== Homo sapiens SPTLC3 Serine palmitoyltransferase 3 ==

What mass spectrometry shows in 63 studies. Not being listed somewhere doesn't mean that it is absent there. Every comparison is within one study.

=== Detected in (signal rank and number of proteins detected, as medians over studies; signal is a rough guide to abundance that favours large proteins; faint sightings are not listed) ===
mesenchymal stem cells  rank 1700 of 6800 (1 study)
placental villi  rank 1300 of 3200 (1 study)
placental villi (Homo sapiens with Zika virus)  rank 1300 of 3200 (1 study)
germinal vesicle oocytes  rank 2300 of 6000 (1 study)
SEM cells  rank 3000 of 8100 (1 study)
organotypic epidermis  rank 2700 of 6700 (1 study)
2-cell embryo  rank 2600 of 6100 (1 study)
Huh7 cells (Homo sapiens with Severe acute respiratory syndrome coronavirus 2)  rank 3100 of 7600 (1 study)
induced hepatocytes  rank 2800 of 5900 (1 study)
HepG2 cells  rank 3300 of 7900 (10 studies, middle half 2800 to 4100)
proximal tubular epithelial cells  rank 3000 of 6400 (1 study)
N/TERT-1 keratinocytes  rank 3200 of 6900 (1 study)
Huh7 cells (Homo sapiens with MERS coronavirus)  rank 3200 of 6900 (1 study)
Huh7 cells  rank 3400 of 7600 (7 studies, 1400 to 6500)
Huh7 cells (Homo sapiens with SARS coronavirus)  rank 3200 of 6500 (1 study)
LM2 cells  rank 3500 of 7400 (1 study)
skin organoid epidermis  rank 3500 of 7100 (1 study)
DLD-1 cells  rank 4200 of 8100 (2 studies, 3000 to 5400)
placenta barrier model  rank 4000 of 7000 (1 study)
Caco-2 cells (Homo sapiens with Severe acute respiratory syndrome coronavirus 2)  rank 3500 of 5200 (1 study)
renal proximal tubular epithelial cells  rank 3900 of 6400 (1 study)
renal proximal tubular epithelial cells (Homo sapiens with BK polyomavirus)  rank 3900 of 6400 (1 study)
U-87 MG cells  rank 4300 of 7900 (2 studies, 3800 to 4900)
SCaBER cells  rank 3600 of 5400 (1 study)
MCF10A cells  rank 4300 of 7400 (3 studies, 3600 to 5100)
MDA-MB-231 cells  rank 4200 of 6400 (3 studies, 3000 to 4300)
293T cells (Homo sapiens with Severe acute respiratory syndrome coronavirus 2)  rank 4700 of 7600 (1 study)
293T cells  rank 4700 of 7600 (1 study)
PC-3 cells  rank 4800 of 7500 (3 studies, 3600 to 5200)
HT-1080 cells  rank 5500 of 8500 (2 studies, 5100 to 5900)
H441 cells  rank 5300 of 7600 (1 study)
LS180 cells  rank 6500 of 11000 (1 study)
kidney tubular epithelial cells  rank 6400 of 9200 (1 study)

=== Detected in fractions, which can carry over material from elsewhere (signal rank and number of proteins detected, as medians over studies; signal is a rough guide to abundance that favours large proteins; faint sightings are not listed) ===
PC-3 cells, membranes  rank 1100 of 4600 (1 study)

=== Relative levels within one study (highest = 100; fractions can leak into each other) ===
HCC1569 cells 100, HCC1187 cells 83, SK-BR-3 cells 69, HCC1937 cells 56, down to MCF7 cells 22
T47D cells 100, HCC38 cells 66, HCC1143 cells 47, SUM149PT cells 43, down to MCF7 cells 20
MDA-MB-231 cells 100, SUM185PE cells 59, HCC1937 cells 42, HCC2157 cells 36, down to BT-549 cells 24
697 cells 100, Kasumi-2 cells 91, COG-LL-319h cells 75, MOLT-14 cells 69, down to TALL-104 cells 10
HuH-1 cells 100, HepG2 cells 74, Huh7 cells 68, HuH-6 cells 29, down to PH5CH hepatocytes 2
HuH-1 cells 100, HepG2 cells 73, Huh7 cells 68, Huh-6 cells 28, down to PH5CH cells 2
GIN31 cells 100, GIN28 cells 72, GIN8 cells 71
GIN31 cells membranes 100, GIN8 cells membranes 95, GIN28 cells membranes 53
fractions of MDA-MB-231 cells: motile vesicles 100, blebbisomes 72, large extracellular vesicles 66, small extracellular vesicles 27

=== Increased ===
human A431 epidermoid carcinoma cells | gefitinib (48 h) vs untreated, both with control siRNA | 1.8-fold (n=3)
cultured human brain endothelial cells | interferon gamma vs untreated | quantified only in Brain IFNγ (n=3)
cultured human cells | FBL knockdown vs scrambled control, 48 h | 1.6-fold (n=3)
cultured human cells | FBL knockdown vs scrambled control, 96 h | 1.7-fold (n=3)
human HCC827 lung adenocarcinoma cells | gefitinib-resistant HCC827/GR vs parental HCC827 | quantified only in GR resistant (n=3)
human induced pluripotent stem cells differentiated into keratinocytes in culture | day 17 of differentiation vs day 0 | quantified only in Day 17 (n=5)
human Ff-I01 iPSCs differentiated into hepatocyte-like cells in 2D culture | day 9 of differentiation vs day 0 iPSCs | 2.4-fold (n=3)
human Ff-I01 iPSCs differentiated into hepatocyte-like cells in 2D culture | day 11 of differentiation vs day 0 iPSCs | 12-fold (n=3)
human Ff-I01 iPSCs differentiated into hepatocyte-like cells in 2D culture | day 13 of differentiation vs day 0 iPSCs | 15-fold (n=3)
human Ff-I01 iPSCs differentiated into hepatocyte-like cells in 2D culture | day 17 of differentiation vs day 0 iPSCs | 2.6-fold (n=2)
human Ff-I01 iPSCs differentiated into hepatocyte-like cells in 2D culture | day 21 of differentiation vs day 0 iPSCs | 2.9-fold (n=3)
human MDA-MB-231 breast cancer cells | BMH-21 (18 h) vs untreated | 1.6-fold (n=5)
human PaTu-8902 pancreatic cancer cells | 500 nM brequinar (7 days) vs DMSO | 2-fold (n=3)
human PaTu-8902 pancreatic cancer cells | 5 uM brequinar (7 days) vs DMSO | 2.2-fold (n=3)
bioprinted 3D vascularized placenta barrier tissue models made from primary human trophoblasts and stroma cells | late-stage vs early-stage model | 3-fold (n=3)

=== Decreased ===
human HT-1080 cells | NCGC-6782 (1 µM, 24 h) vs DMSO | 2.9-fold (n=4)
human induced pluripotent stem cells differentiated into keratinocytes in culture | passage 0 vs day 17 of differentiation | 1.5-fold (n=5)
immortalized human KM155C25 skeletal muscle satellite cells | differentiation day 2 (48 h) vs proliferating myoblasts (day -1) | 1.5-fold (n=3)
immortalized human KM155C25 skeletal muscle satellite cells | differentiation day 3 (72 h) vs proliferating myoblasts (day -1) | 2.2-fold (n=3)
immortalized human KM155C25 skeletal muscle satellite cells | differentiation day 4 (96 h) vs proliferating myoblasts (day -1) | 2.5-fold (n=3)
human LNCaP cells | compound T (48 h) vs DMSO | 1.5-fold (n=3)
early-stage non-small cell lung cancer tumours | squamous cell carcinoma vs adenocarcinoma | 1.5-fold (n=32)
early-stage non-small cell lung cancer tumours | large cell neuroendocrine carcinoma vs adenocarcinoma | 1.6-fold (n=10)
human OMM2.5 uveal melanoma cells expressing Cas9 with a doxycycline-inducible CDS2 sgRNA | doxycycline-induced CDS2 knockout vs DMSO vehicle | 1.3-fold (n=3)
human PC3 cells | compound T (48 h) vs DMSO | 1.7-fold (n=3)
in vitro differentiated human SGBS adipocytes | 10 µM TBBPA vs DMSO (8 days) | quantified only in DMSO 8 days (n=4)
in vitro differentiated human SGBS adipocytes | 10 µM TCBPA vs DMSO (8 days) | quantified only in DMSO 8 days (n=4)

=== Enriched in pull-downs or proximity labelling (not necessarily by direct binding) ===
anti-FLAG pull-downs from human Huh7 cells expressing FLAG-tagged dengue virus envelope protein | wild-type envelope pull-down vs control pull-down | 9.8-fold (n=3)
anti-FLAG pull-downs from human Huh7 cells expressing FLAG-tagged dengue virus envelope protein | E273T envelope pull-down vs control pull-down | 8-fold (n=3)

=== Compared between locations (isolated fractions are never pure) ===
Homo sapiens | HepG2 cells vs PH5CH hepatocytes | 47-fold higher (n=3)
extracellular vesicles from human MDA-MB-231 breast cancer cells | MoVes vs small EVs | 3.8-fold higher (n=3)